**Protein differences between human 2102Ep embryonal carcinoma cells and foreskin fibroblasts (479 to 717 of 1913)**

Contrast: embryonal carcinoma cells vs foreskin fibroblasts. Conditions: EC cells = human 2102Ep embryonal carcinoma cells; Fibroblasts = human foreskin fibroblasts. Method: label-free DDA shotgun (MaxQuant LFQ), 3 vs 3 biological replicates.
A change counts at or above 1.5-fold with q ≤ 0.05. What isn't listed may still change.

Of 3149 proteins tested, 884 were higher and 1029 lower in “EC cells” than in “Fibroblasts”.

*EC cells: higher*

| gene name | protein id | protein name | factor | same direction in |
| --- | --- | --- | --- | --- |
| ZC3H4 | Q9UPT8 | Zinc finger CCCH domain-containing protein 4 | 4.3x | 3/3 |
| DNM1L | O00429 | Dynamin-1-like protein | 4.2x | 3/3 |
| NFYC | Q13952 | Nuclear transcription factor Y subunit gamma | 4.2x | 3/3 |
| MYBBP1A | Q9BQG0 | Myb-binding protein 1A | 4.1x | 3/3 |
| LDHB | P07195 | L-lactate dehydrogenase B chain | 4.1x | 3/3 |
| MTHFD2 | P13995 | Bifunctional methylenetetrahydrofolate dehydrogenase/cyclohydrolase, mitochondrial | 4.1x | 3/3 |
| LGALS3BP | Q08380 | Galectin-3-binding protein | 4.1x | 3/3 |
| SEPHS1 | P49903 | Selenide, water dikinase 1 | 4.1x | 3/3 |
| U2SURP | O15042 | U2 snRNP-associated SURP motif-containing protein | 4.1x | 3/3 |
| TTC1 | Q99614 | Tetratricopeptide repeat protein 1 | 4.1x | 3/3 |
| SMN1 | Q16637 | Survival motor neuron protein | 4x | 3/3 |
| PTBP3 | O95758 | Polypyrimidine tract-binding protein 3 | 4x | 3/3 |
| DNAJC7 | Q99615 | DnaJ homolog subfamily C member 7 | 4x | 3/3 |
| NUP205 | Q92621 | Nuclear pore complex protein Nup205 | 4x | 3/3 |
| PGM1 | P36871 | Phosphoglucomutase-1 | 3.9x | 3/3 |
| THOC2 | Q8NI27 | THO complex subunit 2 | 3.9x | 3/3 |
| NUP54 | Q7Z3B4 | Nucleoporin p54 | 3.9x | 3/3 |
| SYMPK | Q92797 | Symplekin | 3.8x | 3/3 |
| HMG20A | Q9NP66 | High mobility group protein 20A | 3.8x | 3/3 |
| SMU1 | Q2TAY7 | WD40 repeat-containing protein SMU1 | 3.8x | 3/3 |
| NUP50 | Q9UKX7 | Nuclear pore complex protein Nup50 | 3.8x | 3/3 |
| DCXR | Q7Z4W1 | L-xylulose reductase | 3.8x | 3/3 |
| DNAJA2 | O60884 | DnaJ homolog subfamily A member 2 | 3.8x | 3/3 |
| NUP133 | Q8WUM0 | Nuclear pore complex protein Nup133 | 3.7x | 3/3 |
| PSIP1 | O75475 | PC4 and SFRS1-interacting protein | 3.7x | 3/3 |
| NUP93 | Q8N1F7 | Nuclear pore complex protein Nup93 | 3.7x | 3/3 |
| RBM4/RBM4B | Q9BWF3 | RNA-binding protein 4 | 3.7x | 3/3 |
| SF3A2 | Q15428 | Splicing factor 3A subunit 2 | 3.6x | 3/3 |
| ACIN1 | Q9UKV3 | Apoptotic chromatin condensation inducer in the nucleus | 3.6x | 3/3 |
| TTN | Q8WZ42 | Titin | 3.6x | 3/3 |
| SRSF9 | Q13242 | Serine/arginine-rich splicing factor 9 | 3.6x | 3/3 |
| RCC1 | P18754 | Regulator of chromosome condensation | 3.6x | 3/3 |
| CTSC | P53634 | Dipeptidyl peptidase 1 | 3.6x | 3/3 |
| BOLA2 | Q9H3K6 | BolA-like protein 2 | 3.6x | 3/3 |
| SLIRP | Q9GZT3 | SRA stem-loop-interacting RNA-binding protein, mitochondrial | 3.5x | 3/3 |
| CSTF3 | Q12996 | Cleavage stimulation factor subunit 3 | 3.5x | 3/3 |
| RPP30 | P78346 | Ribonuclease P protein subunit p30 | 3.5x | 3/3 |
| CUL4B | Q13620 | Cullin-4B | 3.5x | 3/3 |
| ANP32E | Q9BTT0 | Acidic leucine-rich nuclear phosphoprotein 32 family member E | 3.5x | 3/3 |
| PRRC2A | P48634 | Protein PRRC2A | 3.4x | 3/3 |
| MAGOHB | Q96A72 | Protein mago nashi homolog 2 | 3.4x | 3/3 |
| CSNK2A1/CSNK2A3 | P68400 | Casein kinase II subunit alpha | 3.4x | 3/3 |
| RBBP4 | Q09028 | Histone-binding protein RBBP4 | 3.4x | 3/3 |
| PNP | P00491 | Purine nucleoside phosphorylase | 3.4x | 3/3 |
| STRAP | Q9Y3F4 | Serine-threonine kinase receptor-associated protein | 3.4x | 3/3 |
| USP39 | Q53GS9 | Ubiquitin carboxyl-terminal hydrolase 39 | 3.4x | 3/3 |
| GGH | Q92820 | Gamma-glutamyl hydrolase | 3.4x | 3/3 |
| SCAF4 | O95104 | SR-related and CTD-associated factor 4 | 3.4x | 3/3 |
| TIMM13 | Q9Y5L4 | Mitochondrial import inner membrane translocase subunit Tim13 | 3.4x | 3/3 |
| THOC6 | Q86W42 | THO complex subunit 6 | 3.4x | 3/3 |
| EIF1AX/EIF1AY | P47813 | Eukaryotic translation initiation factor 1A, X-chromosomal | 3.4x | 3/3 |
| SET | Q01105 | Protein SET | 3.3x | 3/3 |
| SLC3A2 | P08195 | Amino acid transporter heavy chain SLC3A2 | 3.3x | 3/3 |
| DDX46 | Q7L014 | Probable ATP-dependent RNA helicase DDX46 | 3.3x | 3/3 |
| CPSF6 | Q16630 | Cleavage and polyadenylation specificity factor subunit 6 | 3.3x | 3/3 |
| RANBP2 | P49792 | E3 SUMO-protein ligase RanBP2 | 3.3x | 3/3 |
| CHORDC1 | Q9UHD1 | Cysteine and histidine-rich domain-containing protein 1 | 3.3x | 3/3 |
| LYPLA1 | O75608 | Acyl-protein thioesterase 1 | 3.3x | 3/3 |
| PDLIM1 | O00151 | PDZ and LIM domain protein 1 | 3.3x | 3/3 |
| STK26 | Q9P289 | Serine/threonine-protein kinase 26 | 3.2x | 3/3 |

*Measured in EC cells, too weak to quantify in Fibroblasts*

| gene | accession | protein name | replicates detected |
| --- | --- | --- | --- |
| MCMBP | Q9BTE3 | Mini-chromosome maintenance complex-binding protein | 3/3 |
| SNW1 | Q13573 | SNW domain-containing protein 1 | 3/3 |
| DDX54 | Q8TDD1 | ATP-dependent RNA helicase DDX54 | 3/3 |
| SULT1A4/SULT1A3 | P0DMN0 | Sulfotransferase 1A4 | 3/3 |
| EMC7 | Q9NPA0 | Endoplasmic reticulum membrane protein complex subunit 7 | 3/3 |
| POLR1C | O15160 | DNA-directed RNA polymerases I and III subunit RPAC1 | 3/3 |
| OGFOD1 | Q8N543 | Prolyl 3-hydroxylase OGFOD1 | 3/3 |
| CPSF3 | Q9UKF6 | Cleavage and polyadenylation specificity factor subunit 3 | 3/3 |
| CDH1 | P12830 | Cadherin-1 | 3/3 |
| ASRGL1 | Q7L266 | Isoaspartyl peptidase/L-asparaginase | 3/3 |
| CSRP2 | Q16527 | Cysteine and glycine-rich protein 2 | 3/3 |
| PARN | O95453 | Poly(A)-specific ribonuclease PARN | 3/3 |
| ARID3B | Q8IVW6 | AT-rich interactive domain-containing protein 3B | 3/3 |
| RHOT2 | Q8IXI1 | Mitochondrial Rho GTPase 2 | 3/3 |
| MGME1 | Q9BQP7 | Mitochondrial genome maintenance exonuclease 1 | 3/3 |
| EXOSC5 | Q9NQT4 | Exosome complex component RRP46 | 3/3 |
| ATP1B1 | P05026 | Sodium/potassium-transporting ATPase subunit beta-1 | 3/3 |
| GLA | P06280 | Alpha-galactosidase A | 3/3 |
| PLOD2 | O00469 | Procollagen-lysine,2-oxoglutarate 5-dioxygenase 2 | 3/3 |
| NXF1 | Q9UBU9 | Nuclear RNA export factor 1 | 3/3 |
| ZNF384 | Q8TF68 | Zinc finger protein 384 | 3/3 |
| LIN7C/LIN7A | Q9NUP9 | Protein lin-7 homolog C | 3/3 |
| UTP14A | Q9BVJ6 | U3 small nucleolar RNA-associated protein 14 homolog A | 3/3 |
| TMA7 | Q9Y2S6 | Translation machinery-associated protein 7 | 3/3 |
| NOC4L | Q9BVI4 | Nucleolar complex protein 4 homolog | 3/3 |
| GTF3C1 | Q12789 | General transcription factor 3C polypeptide 1 | 3/3 |
| SON | P18583 | Protein SON | 3/3 |
| PPAN | Q9NQ55 | Suppressor of SWI4 1 homolog | 3/3 |
| COPS7B | Q9H9Q2 | COP9 signalosome complex subunit 7b | 3/3 |
| MAP2K6 | P52564 | Dual specificity mitogen-activated protein kinase kinase 6 | 3/3 |
| CELF1 | Q92879 | CUGBP Elav-like family member 1 | 3/3 |
| WDR75 | Q8IWA0 | WD repeat-containing protein 75 | 3/3 |
| TRMT61A | Q96FX7 | tRNA (adenine(58)-N(1))-methyltransferase catalytic subunit TRMT61A | 3/3 |
| GLMN | Q92990 | Glomulin | 3/3 |
| VRK1 | Q99986 | Serine/threonine-protein kinase VRK1 | 3/3 |
| UBAP2 | Q5T6F2 | Ubiquitin-associated protein 2 | 3/3 |
| NUP85 | Q9BW27 | Nuclear pore complex protein Nup85 | 3/3 |
| UBE2C | O00762 | Ubiquitin-conjugating enzyme E2 C | 3/3 |
| GOPC | Q9HD26 | Golgi-associated PDZ and coiled-coil motif-containing protein | 3/3 |
| SMARCAD1 | Q9H4L7 | SWI/SNF-related matrix-associated actin-dependent regulator of chromatin subfamily A containing DEAD/H box 1 | 3/3 |
| C2CD5 | Q86YS7 | C2 domain-containing protein 5 | 3/3 |
| OGT | O15294 | UDP-N-acetylglucosamine--peptide N-acetylglucosaminyltransferase 110 kDa subunit | 3/3 |
| NUBP2 | Q9Y5Y2 | Cytosolic Fe-S cluster assembly factor NUBP2 | 3/3 |
| TRMT1 | Q9NXH9 | tRNA (guanine(26)-N(2))-dimethyltransferase | 3/3 |
| POU5F2 | Q8N7G0 | POU domain, class 5, transcription factor 2 | 3/3 |
| PIP4K2C | Q8TBX8 | Phosphatidylinositol 5-phosphate 4-kinase type-2 gamma | 3/3 |
| MAK16 | Q9BXY0 | Protein MAK16 homolog | 3/3 |
| SCO1 | O75880 | Protein SCO1 homolog, mitochondrial | 3/3 |
| AATF | Q9NY61 | Protein AATF | 3/3 |
| KDM3B | Q7LBC6 | Lysine-specific demethylase 3B | 3/3 |
| PPM1H | Q9ULR3 | Protein phosphatase 1H | 3/3 |
| EXOSC4 | Q9NPD3 | Exosome complex component RRP41 | 3/3 |
| LIG1 | P18858 | DNA ligase 1 | 3/3 |
| FBXO22 | Q8NEZ5 | F-box only protein 22 | 3/3 |
| EXOSC3 | Q9NQT5 | Exosome complex component RRP40 | 3/3 |
| MBD3 | O95983 | Methyl-CpG-binding domain protein 3 | 3/3 |
| PRPSAP1 | Q14558 | Phosphoribosyl pyrophosphate synthase-associated protein 1 | 3/3 |
| RPRD1A | Q96P16 | Regulation of nuclear pre-mRNA domain-containing protein 1A | 3/3 |
| ASF1B | Q9NVP2 | Histone chaperone ASF1B | 3/3 |
| ARMC6 | Q6NXE6 | Armadillo repeat-containing protein 6 | 3/3 |

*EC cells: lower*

| gene | protein id | protein | factor | same direction in |
| --- | --- | --- | --- | --- |
| CYB5R3 | P00387 | NADH-cytochrome b5 reductase 3 | 5.5x | 3/3 |
| MAP1B | P46821 | Microtubule-associated protein 1B | 5.5x | 3/3 |
| VPS18 | Q9P253 | Vacuolar protein sorting-associated protein 18 homolog | 5.4x | 3/3 |
| ANXA2/ANXA2P2 | P07355 | Annexin A2 | 5.4x | 3/3 |
| CYB5R1 | Q9UHQ9 | NADH-cytochrome b5 reductase 1 | 5.4x | 3/3 |
| CFL2 | Q9Y281 | Cofilin-2 | 5.3x | 3/3 |
| UGDH | O60701 | UDP-glucose 6-dehydrogenase | 5.2x | 3/3 |
| GALNT2 | Q10471 | Polypeptide N-acetylgalactosaminyltransferase 2 | 5.2x | 3/3 |
| TPM4 | P67936 | Tropomyosin alpha-4 chain | 5.1x | 3/3 |
| COL6A1 | P12109 | Collagen alpha-1(VI) chain | 5.1x | 3/3 |
| COMT | P21964 | Catechol O-methyltransferase | 5x | 3/3 |
| ACOT9 | Q9Y305 | Acyl-coenzyme A thioesterase 9, mitochondrial | 5x | 3/3 |
| WASHC5 | Q12768 | WASH complex subunit 5 | 5x | 3/3 |
| CSRP1 | P21291 | Cysteine and glycine-rich protein 1 | 5x | 3/3 |
| P3H1 | Q32P28 | Prolyl 3-hydroxylase 1 | 5x | 3/3 |
| GLG1 | Q92896 | Golgi apparatus protein 1 | 4.9x | 3/3 |
| MMP14 | P50281 | Matrix metalloproteinase-14 | 4.9x | 2/2 |
| RTN4 | Q9NQC3 | Reticulon-4 | 4.9x | 3/3 |
| PDLIM7 | Q9NR12 | PDZ and LIM domain protein 7 | 4.9x | 3/3 |
| S100A6 | P06703 | Protein S100-A6 | 4.8x | 3/3 |
| TBL2 | Q9Y4P3 | Transducin beta-like protein 2 | 4.7x | 3/3 |
| ETHE1 | O95571 | Persulfide dioxygenase ETHE1, mitochondrial | 4.7x | 3/3 |
| FLOT1 | O75955 | Flotillin-1 | 4.7x | 3/3 |
| GSDME | O60443 | Gasdermin-E | 4.6x | 2/2 |
| ELMO2 | Q96JJ3 | Engulfment and cell motility protein 2 | 4.6x | 3/3 |
| HSDL2 | Q6YN16 | Hydroxysteroid dehydrogenase-like protein 2 | 4.5x | 3/3 |
| FSTL1 | Q12841 | Follistatin-related protein 1 | 4.5x | 2/2 |
| BAG2 | O95816 | BAG family molecular chaperone regulator 2 | 4.5x | 3/3 |
| NPC1 | O15118 | NPC intracellular cholesterol transporter 1 | 4.5x | 3/3 |
| PICALM | Q13492 | Phosphatidylinositol-binding clathrin assembly protein | 4.5x | 3/3 |
| RNH1 | P13489 | Ribonuclease inhibitor | 4.5x | 3/3 |
| EHD1 | Q9H4M9 | EH domain-containing protein 1 | 4.4x | 3/3 |
| SH3BGRL3 | Q9H299 | SH3 domain-binding glutamic acid-rich-like protein 3 | 4.4x | 3/3 |
| CRYAB | P02511 | Alpha-crystallin B chain | 4.4x | 2/2 |
| LIMS1 | P48059 | LIM and senescent cell antigen-like-containing domain protein 1 | 4.3x | 3/3 |
| PYCARD | Q9ULZ3 | Apoptosis-associated speck-like protein containing a CARD | 4.3x | 3/3 |
| SLC25A1 | P53007 | Tricarboxylate transport protein, mitochondrial | 4.3x | 3/3 |
| TXNDC5 | Q8NBS9 | Thioredoxin domain-containing protein 5 | 4.3x | 3/3 |
| TES | Q9UGI8 | Testin | 4.3x | 3/3 |
| SEC62 | Q99442 | Translocation protein SEC62 | 4.3x | 2/2 |
| GSTM2 | P28161 | Glutathione S-transferase Mu 2 | 4.2x | 3/3 |
| ARMC9 | Q7Z3E5 | LisH domain-containing protein ARMC9 | 4.2x | 2/2 |
| CBR1 | P16152 | Carbonyl reductase [NADPH] 1 | 4.2x | 3/3 |
| CKAP4 | Q07065 | Cytoskeleton-associated protein 4 | 4.2x | 3/3 |
| SGSH | P51688 | N-sulphoglucosamine sulphohydrolase | 4.1x | 3/3 |
| C11orf54 | Q9H0W9 | Ester hydrolase C11orf54 | 4.1x | 3/3 |
| MARCKS | P29966 | Myristoylated alanine-rich C-kinase substrate | 4.1x | 3/3 |
| TUBB3 | Q13509 | Tubulin beta-3 chain | 4.1x | 3/3 |
| UFM1 | P61960 | Ubiquitin-fold modifier 1 | 4.1x | 3/3 |
| SDHB | P21912 | Succinate dehydrogenase [ubiquinone] iron-sulfur subunit, mitochondrial | 4.1x | 3/3 |
| ARF6 | P62330 | ADP-ribosylation factor 6 | 4.1x | 3/3 |
| PRKAR1A | P10644 | cAMP-dependent protein kinase type I-alpha regulatory subunit | 4x | 3/3 |
| MMAB | Q96EY8 | Corrinoid adenosyltransferase MMAB | 4x | 2/2 |
| GNA11 | P29992 | Guanine nucleotide-binding protein subunit alpha-11 | 4x | 3/3 |
| TMX3 | Q96JJ7 | Protein disulfide-isomerase TMX3 | 4x | 3/3 |
| PAPSS2 | O95340 | Bifunctional 3'-phosphoadenosine 5'-phosphosulfate synthase 2 | 4x | 2/2 |
| ANPEP | P15144 | Aminopeptidase N | 4x | 3/3 |
| TPP2 | P29144 | Tripeptidyl-peptidase 2 | 4x | 3/3 |
| TOLLIP | Q9H0E2 | Toll-interacting protein | 3.9x | 3/3 |
| MYH9 | P35579 | Myosin-9 | 3.9x | 3/3 |

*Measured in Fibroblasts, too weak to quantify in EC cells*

| gene | protein id | description | replicates detected |
| --- | --- | --- | --- |
| LDLR | P01130 | Low-density lipoprotein receptor | 3/3 |
| SUMF1 | Q8NBK3 | Formylglycine-generating enzyme | 3/3 |
| DTYMK | P23919 | Thymidylate kinase | 3/3 |
| GYS1 | P13807 | Glycogen [starch] synthase, muscle | 3/3 |
| ACTR10 | Q9NZ32 | Actin-related protein 10 | 3/3 |
| OSBP | P22059 | Oxysterol-binding protein 1 | 3/3 |
| TRADD | Q15628 | Tumor necrosis factor receptor type 1-associated DEATH domain protein | 3/3 |
| RPL22L1 | Q6P5R6 | Ribosomal protein eL22-like | 3/3 |
| CORO2B | Q9UQ03 | Coronin-2B | 3/3 |
| TRIO | O75962 | Triple functional domain protein | 3/3 |
| ACSS2 | Q9NR19 | Acetyl-coenzyme A synthetase, cytoplasmic | 3/3 |
| TAPBP | O15533 | Tapasin | 3/3 |
| PRAF2 | O60831 | PRA1 family protein 2 | 3/3 |
| CLIP2 | Q9UDT6 | CAP-Gly domain-containing linker protein 2 | 3/3 |
| LLGL1 | Q15334 | Lethal(2) giant larvae protein homolog 1 | 3/3 |
| SEL1L | Q9UBV2 | Protein sel-1 homolog 1 | 3/3 |
| PDSS2 | Q86YH6 | All trans-polyprenyl-diphosphate synthase PDSS2 | 3/3 |
| MOXD1 | Q6UVY6 | DBH-like monooxygenase protein 1 | 3/3 |
| COX7C | P15954 | Cytochrome c oxidase subunit 7C, mitochondrial | 3/3 |
| TMEM167A | Q8TBQ9 | Protein kish-A | 3/3 |
| MMUT | P22033 | Methylmalonyl-CoA mutase, mitochondrial | 3/3 |
| CD248 | Q9HCU0 | Endosialin | 3/3 |
| RALB | P11234 | Ras-related protein Ral-B | 3/3 |
| NEK7 | Q8TDX7 | Serine/threonine-protein kinase Nek7 | 3/3 |
| APOOL | Q6UXV4 | MICOS complex subunit MIC27 | 3/3 |
| FKBP14 | Q9NWM8 | Peptidyl-prolyl cis-trans isomerase FKBP14 | 3/3 |
| FCGRT | P55899 | IgG receptor FcRn large subunit p51 | 3/3 |
| PNPO | Q9NVS9 | Pyridoxine-5'-phosphate oxidase | 3/3 |
| CACNA2D1 | P54289 | Voltage-dependent calcium channel subunit alpha-2/delta-1 | 3/3 |
| SH3KBP1 | Q96B97 | SH3 domain-containing kinase-binding protein 1 | 3/3 |
| FNDC3B | Q53EP0 | Fibronectin type III domain-containing protein 3B | 3/3 |
| NFKB1 | P19838 | Nuclear factor NF-kappa-B p105 subunit | 3/3 |
| SLC38A2 | Q96QD8 | Sodium-coupled neutral amino acid symporter 2 | 3/3 |
| VPS13C | Q709C8 | Intermembrane lipid transfer protein VPS13C | 3/3 |
| ACY1 | Q03154 | Aminoacylase-1 | 3/3 |
| CCDC22 | O60826 | Coiled-coil domain-containing protein 22 | 3/3 |
| EXOC1 | Q9NV70 | Exocyst complex component 1 | 3/3 |
| IGFBP5 | P24593 | Insulin-like growth factor-binding protein 5 | 3/3 |
| ARAP1 | Q96P48 | Arf-GAP with Rho-GAP domain, ANK repeat and PH domain-containing protein 1 | 3/3 |
| VPS39 | Q96JC1 | Vam6/Vps39-like protein | 3/3 |
| COL5A1 | P20908 | Collagen alpha-1(V) chain | 3/3 |
| RND3 | P61587 | Rho-related GTP-binding protein RhoE | 3/3 |
| FABP4 | P15090 | Fatty acid-binding protein, adipocyte | 3/3 |
| ACTR1B | P42025 | Beta-centractin | 3/3 |
| LPAR1 | Q92633 | Lysophosphatidic acid receptor 1 | 3/3 |
| MPRIP | Q6WCQ1 | Myosin phosphatase Rho-interacting protein | 3/3 |
| PCCB | P05166 | Propionyl-CoA carboxylase beta chain, mitochondrial | 3/3 |
| WFS1 | O76024 | Wolframin | 3/3 |
| RAB8B | Q92930 | Ras-related protein Rab-8B | 3/3 |
| WASHC3 | Q9Y3C0 | WASH complex subunit 3 | 3/3 |
| DPM3 | Q9P2X0 | Dolichol-phosphate mannosyltransferase subunit 3 | 3/3 |
| FADS1 | O60427 | Acyl-CoA (8-3)-desaturase | 3/3 |
| SVIL | O95425 | Supervillin | 3/3 |
| C8orf82 | Q6P1X6 | UPF0598 protein C8orf82 | 3/3 |
| MSRA | Q9UJ68 | Mitochondrial peptide methionine sulfoxide reductase | 3/3 |
| STIM1 | Q13586 | Stromal interaction molecule 1 | 3/3 |
| EXOG | Q9Y2C4 | Nuclease EXOG, mitochondrial | 3/3 |
| COL4A3 | Q01955 | Collagen alpha-3(IV) chain | 3/3 |
| CMYA5 | Q8N3K9 | Cardiomyopathy-associated protein 5 | 3/3 |